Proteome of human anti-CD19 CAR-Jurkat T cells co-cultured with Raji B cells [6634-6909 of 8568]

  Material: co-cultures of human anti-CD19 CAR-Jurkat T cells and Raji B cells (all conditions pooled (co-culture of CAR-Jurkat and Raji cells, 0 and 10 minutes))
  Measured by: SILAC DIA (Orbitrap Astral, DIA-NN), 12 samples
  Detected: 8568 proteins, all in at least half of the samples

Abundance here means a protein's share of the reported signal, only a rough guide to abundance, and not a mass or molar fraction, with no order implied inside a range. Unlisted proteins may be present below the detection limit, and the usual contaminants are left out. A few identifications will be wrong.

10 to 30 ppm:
  ABCG1 ATP-binding cassette sub-family G member 1
  ABRAXAS1 BRCA1-A complex subunit Abraxas 1
  ACSS2 Acetyl-coenzyme A synthetase, cytoplasmic
  ACTL8 Actin-like protein 8
  ALG12 Dol-P-Man:Man(7)GlcNAc(2)-PP-Dol alpha-1,6-mannosyltransferase
  ALKBH6 Probable RNA/DNA demethylase ALKBH6
  ALKBH7 Alpha-ketoglutarate-dependent dioxygenase alkB homolog 7, mitochondrial
  ANKRD39 Ankyrin repeat domain-containing protein 39
  AP4S1 AP-4 complex subunit sigma-1
  APBA2 Amyloid-beta A4 precursor protein-binding family A member 2
  ARHGAP10 Rho GTPase-activating protein 10
  ARNT Aryl hydrocarbon receptor nuclear translocator
  ASXL1 Polycomb group protein ASXL1
  B4GALT4 Beta-1,4-galactosyltransferase 4
  BAG3 BAG family molecular chaperone regulator 3
  BANK1 B-cell scaffold protein with ankyrin repeats
  BAP1 Ubiquitin carboxyl-terminal hydrolase BAP1
  BBS7 BBSome complex member BBS7
  BCL7B B-cell CLL/lymphoma 7 protein family member B
  BSDC1 BSD domain-containing protein 1
  BTBD2 BTB/POZ domain-containing protein 2
  CAMKMT Calmodulin-lysine N-methyltransferase
  CARMIL1 F-actin-uncapping protein LRRC16A
  CCM2 Cerebral cavernous malformations 2 protein
  CCNF Cyclin-F
  CENPI Centromere protein I
  CENPK Centromere protein K
  CEP152 Centrosomal protein of 152 kDa
  CEP20 Centrosomal protein 20
  CEP57 Centrosomal protein of 57 kDa
  CERS4 Ceramide synthase 4
  CHST12 Carbohydrate sulfotransferase 12
  CHST14 Carbohydrate sulfotransferase 14
  CLK1 Dual specificity protein kinase CLK1
  CLK2 Dual specificity protein kinase CLK2
  CLN3 Battenin
  CORO2A Coronin-2A
  CPTP Ceramide-1-phosphate transfer protein
  CROT Peroxisomal carnitine O-octanoyltransferase
  CWF19L2 CWF19-like protein 2
  CYB561A3 Lysosomal membrane ascorbate-dependent ferrireductase CYB561A3
  DAPK3 Death-associated protein kinase 3
  DENND1A DENN domain-containing protein 1A
  DIPK2A Divergent protein kinase domain 2A
  DNAJB5 DnaJ homolog subfamily B member 5
  DOCK4 Dedicator of cytokinesis protein 4
  DPP10 Inactive dipeptidyl peptidase 10
  DTX2 Probable E3 ubiquitin-protein ligase DTX2
  EMC9 ER membrane protein complex subunit 9
  EME1 Structure-specific endonuclease subunit EME1
  EPHA3 Ephrin type-A receptor 3
  EXD2 Exonuclease 3'-5' domain-containing protein 2
  FAM111B Serine protease FAM111B
  FAM8A1 Protein FAM8A1
  FBLN2 Fibulin-2
  FBXO11 F-box only protein 11
  FBXO33 F-box only protein 33
  FCHSD2 F-BAR and double SH3 domains protein 2
  FKBP7 Peptidyl-prolyl cis-trans isomerase FKBP7
  FOXRED2 FAD-dependent oxidoreductase domain-containing protein 2
  GAB1 GRB2-associated-binding protein 1
  GATAD1 GATA zinc finger domain-containing protein 1
  GCHFR GTP cyclohydrolase 1 feedback regulatory protein
  GNA11 Guanine nucleotide-binding protein subunit alpha-11
  GOLGA1 Golgin subfamily A member 1
  GPAT4 Glycerol-3-phosphate acyltransferase 4
  GPATCH11 G patch domain-containing protein 11
  GRM1 Metabotropic glutamate receptor 1
  HLA-DMA HLA class II histocompatibility antigen, DM alpha chain
  IER3IP1 Immediate early response 3-interacting protein 1
  IFIT2 Interferon-induced protein with tetratricopeptide repeats 2
  IGSF3 Immunoglobulin superfamily member 3
  INA Alpha-internexin
  ING4 Inhibitor of growth protein 4
  INIP SOSS complex subunit C
  IP6K1 Inositol hexakisphosphate kinase 1
  ITPKB Inositol-trisphosphate 3-kinase B
  JADE1 Protein Jade-1
  JCAD Junctional cadherin 5-associated protein
  JMY Junction-mediating and -regulatory protein
  KBTBD2 Kelch repeat and BTB domain-containing protein 2
  KIF1C Kinesin-like protein KIF1C
  KLHL26 Kelch-like protein 26
  KMT5A N-lysine methyltransferase KMT5A
  LATS1 Serine/threonine-protein kinase LATS1
  LMBRD1 Lysosomal cobalamin transport escort protein LMBD1
  LMO1 Rhombotin-1
  LRRC8B Volume-regulated anion channel subunit LRRC8B
  MAP7D2 MAP7 domain-containing protein 2
  MAPK12 Mitogen-activated protein kinase 12
  MBD4 Methyl-CpG-binding domain protein 4
  MBP Myelin basic protein
  MBTD1 MBT domain-containing protein 1
  MCM10 Protein MCM10 homolog
  MCUB Calcium uniporter regulatory subunit MCUb, mitochondrial
  MDM1 Nuclear protein MDM1
  MED13 Mediator of RNA polymerase II transcription subunit 13
  MEX3C RNA-binding E3 ubiquitin-protein ligase MEX3C
  MINK1 Misshapen-like kinase 1
  MNT Max-binding protein MNT
  MREG Melanoregulin
  MRPL35 Large ribosomal subunit protein bL35m
  MYBL2 Myb-related protein B
  MYO3B Myosin-IIIb
  NAGPA N-acetylglucosamine-1-phosphodiester alpha-N-acetylglucosaminidase
  NBR1 Next to BRCA1 gene 1 protein
  NCKAP1 Nck-associated protein 1
  NDRG1 Protein NDRG1
  NEDD4L E3 ubiquitin-protein ligase NEDD4-like
  NMNAT3 Nicotinamide/nicotinic acid mononucleotide adenylyltransferase 3
  NPHP4 Nephrocystin-4
  NPRL3 GATOR1 complex protein NPRL3
  NUDT22 Uridine diphosphate glucose pyrophosphatase NUDT22
  OGFOD3 2-oxoglutarate and iron-dependent oxygenase domain-containing protein 3
  OPLAH 5-oxoprolinase
  PANK3 Pantothenate kinase 3
  PBX2 Pre-B-cell leukemia transcription factor 2
  PHACTR4 Phosphatase and actin regulator 4
  PHF2 Lysine-specific demethylase PHF2
  PIGO GPI ethanolamine phosphate transferase 3, catalytic subunit
  PIGU GPI-anchor transamidase component PIGU
  PNMA8A Paraneoplastic antigen-like protein 8A
  POLI DNA polymerase iota
  POMK Protein O-mannose kinase
  PPM1K Protein phosphatase Mn(2+)-dependent 1K
  PPP1R3E Protein phosphatase 1 regulatory subunit 3E
  PRCC Proline-rich protein PRCC
  PROSER2 Proline and serine-rich protein 2
  PTEN Phosphatidylinositol 3,4,5-trisphosphate 3-phosphatase and dual-specificity protein phosphatase PTEN
  PTK2 Focal adhesion kinase 1
  PTPN9 Tyrosine-protein phosphatase non-receptor type 9
  PYROXD1 Pyridine nucleotide-disulfide oxidoreductase domain-containing protein 1
  RASGRP3 Ras guanyl-releasing protein 3
  REEP6 Receptor expression-enhancing protein 6
  RFWD3 E3 ubiquitin-protein ligase RFWD3
  RHBDD2 Rhomboid domain-containing protein 2
  RNASEL 2-5A-dependent ribonuclease
  RNF220 E3 ubiquitin-protein ligase RNF220
  RPGR X-linked retinitis pigmentosa GTPase regulator
  RPS6KA5 Ribosomal protein S6 kinase alpha-5
  SCARB2 Lysosome membrane protein 2
  SEC14L1 SEC14-like protein 1
  SECISBP2 Selenocysteine insertion sequence-binding protein 2
  SERPINA9 Serpin A9
  SH3BP5L SH3 domain-binding protein 5-like
  SLC23A2 Solute carrier family 23 member 2
  SLC39A11 Zinc transporter ZIP11
  SLC39A8 Metal cation symporter ZIP8
  SLC6A6 Sodium- and chloride-dependent taurine transporter
  SMIM12 Small integral membrane protein 12
  SPAG1 Sperm-associated antigen 1
  SPOP Speckle-type POZ protein
  SPPL2B Signal peptide peptidase-like 2B
  SPRYD3 SPRY domain-containing protein 3
  SREBF1 Sterol regulatory element-binding protein 1
  SRGAP3 SLIT-ROBO Rho GTPase-activating protein 3
  TAB2 TGF-beta-activated kinase 1 and MAP3K7-binding protein 2
  THBS1 Thrombospondin-1
  TLE5 TLE family member 5
  TMEM259 Membralin
  TNK2 Activated CDC42 kinase 1
  TNRC6B Trinucleotide repeat-containing gene 6B protein
  TRAPPC2/TRAPPC2B Trafficking protein particle complex subunit 2
  TRAPPC6A Trafficking protein particle complex subunit 6A
  TRPM2 Transient receptor potential cation channel subfamily M member 2
  TTL Tubulin--tyrosine ligase
  UBL7 Ubiquitin-like protein 7
  UNC13B Protein unc-13 homolog B
  VMP1 Vacuole membrane protein 1
  VRK2 Serine/threonine-protein kinase VRK2
  WDR45 WD repeat domain phosphoinositide-interacting protein 4
  YPEL5 Protein yippee-like 5
  ZBTB1 Zinc finger and BTB domain-containing protein 1
  ZBTB9 Zinc finger and BTB domain-containing protein 9
  ZNF195 Zinc finger protein 195
  ZNF407 Zinc finger protein 407
  ZNF574 Zinc finger protein 574
  ZNF688 Zinc finger protein 688
  ZNF740 Zinc finger protein 740
  ZNF771 Zinc finger protein 771
  ZNF827 Zinc finger protein 827

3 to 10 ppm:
  ALDH2 Aldehyde dehydrogenase, mitochondrial
  ANKRD10 Ankyrin repeat domain-containing protein 10
  ANKRD16 Ankyrin repeat domain-containing protein 16
  ANKRD46 Ankyrin repeat domain-containing protein 46
  AP1S3 AP-1 complex subunit sigma-3
  ATF2 Cyclic AMP-dependent transcription factor ATF-2
  BCAP29 B-cell receptor-associated protein 29
  BIRC5 Baculoviral IAP repeat-containing protein 5
  BLTP2 Bridge-like lipid transfer protein family member 2
  CLK4 Dual specificity protein kinase CLK4
  CMIP C-Maf-inducing protein
  CNEP1R1 Nuclear envelope phosphatase-regulatory subunit 1
  COA4 Cytochrome c oxidase assembly factor 4 homolog, mitochondrial
  CSNK1G2 Casein kinase I isoform gamma-2
  CTBP2 C-terminal-binding protein 2
  CTHRC1 Collagen triple helix repeat-containing protein 1
  CTNNAL1 Alpha-catulin
  CTSW Cathepsin W
  DHRS11 Dehydrogenase/reductase SDR family member 11
  DNAJC30 DnaJ homolog subfamily C member 30, mitochondrial
  DOK1 Docking protein 1
  E2F5 Transcription factor E2F5
  EXT2 Exostosin-2
  FAM118A Protein FAM118A
  FBXL20 F-box/LRR-repeat protein 20
  GBA2 Non-lysosomal glucosylceramidase
  GDPGP1 GDP-D-glucose phosphorylase 1
  HLA-DQA2 HLA class II histocompatibility antigen, DQ alpha 2 chain
  HOMER1 Homer protein homolog 1
  IFIT3 Interferon-induced protein with tetratricopeptide repeats 3
  IFT80 Intraflagellar transport protein 80 homolog
  IL21R Interleukin-21 receptor
  IPO13 Importin-13
  IQCA1 Dynein regulatory complex protein 11
  JARID2 Protein Jumonji
  KAT14 Cysteine-rich protein 2-binding protein
  KBTBD6 Kelch repeat and BTB domain-containing protein 6
  KCTD1 BTB/POZ domain-containing protein KCTD1
  KIF7 Kinesin-like protein KIF7
  KMT2B Histone-lysine N-methyltransferase 2B
  LACTB2 Endoribonuclease LACTB2
  LAIR1 Leukocyte-associated immunoglobulin-like receptor 1
  LRP8 Low-density lipoprotein receptor-related protein 8
  MAP2K5 Dual specificity mitogen-activated protein kinase kinase 5
  METTL9 Protein-L-histidine N-pros-methyltransferase
  MKRN1 E3 ubiquitin-protein ligase makorin-1
  NCS1 Neuronal calcium sensor 1
  NKAPD1 Uncharacterized protein NKAPD1
  NLRX1 NLR family member X1
  NOL4L Nucleolar protein 4-like
  NQO1 NAD(P)H dehydrogenase [quinone] 1
  OCRL Inositol polyphosphate 5-phosphatase OCRL
  P3H3 Prolyl 3-hydroxylase 3
  PCMTD2 Protein-L-isoaspartate O-methyltransferase domain-containing protein 2
  PDGFC Platelet-derived growth factor C
  PEAK1 Inactive tyrosine-protein kinase PEAK1
  PNMA5 Paraneoplastic antigen-like protein 5
  POFUT2 GDP-fucose protein O-fucosyltransferase 2
  PPP1R12C Protein phosphatase 1 regulatory subunit 12C
  PTPRF Receptor-type tyrosine-protein phosphatase F
  PWWP2B PWWP domain-containing protein 2B
  RAB3IP Rab-3A-interacting protein
  RAD9A Cell cycle checkpoint control protein RAD9A
  RMND5B E3 ubiquitin-protein transferase RMND5B
  RNF115 E3 ubiquitin-protein ligase RNF115
  RNF34 E3 ubiquitin-protein ligase RNF34
  SAMD4B Protein Smaug homolog 2
  SAMSN1 SAM domain-containing protein SAMSN-1
  SCAMP4 Secretory carrier-associated membrane protein 4
  SCLT1 Sodium channel and clathrin linker 1
  SERPINB2 Plasminogen activator inhibitor 2
  SFR1 Swi5-dependent recombination DNA repair protein 1 homolog
  SGK3 Serine/threonine-protein kinase Sgk3
  SGSH N-sulphoglucosamine sulphohydrolase
  SLC26A6 Solute carrier family 26 member 6
  SLC5A3 Sodium/myo-inositol cotransporter
  ST8SIA4 CMP-N-acetylneuraminate-poly-alpha-2,8-sialyltransferase
  STXBP4 Syntaxin-binding protein 4
  SVIL Supervillin
  TDRD7 Tudor domain-containing protein 7
  TIMM17A Mitochondrial import inner membrane translocase subunit Tim17-A
  TIPIN TIMELESS-interacting protein
  TJP3 Tight junction protein ZO-3
  TSTD2 Thiosulfate sulfurtransferase/rhodanese-like domain-containing protein 2
  UQCC3 Ubiquinol-cytochrome-c reductase complex assembly factor 3
  USP38 Ubiquitin carboxyl-terminal hydrolase 38
  VAMP4 Vesicle-associated membrane protein 4
  XPR1 Solute carrier family 53 member 1
  ZBED5 Zinc finger BED domain-containing protein 5
  ZCCHC10 Zinc finger CCHC domain-containing protein 10
  ZNF219 Zinc finger protein 219
  ZNF347 Zinc finger protein 347
  ZNF362 Zinc finger protein 362
  ZNF507 Zinc finger protein 507
  ZNF555 Zinc finger protein 555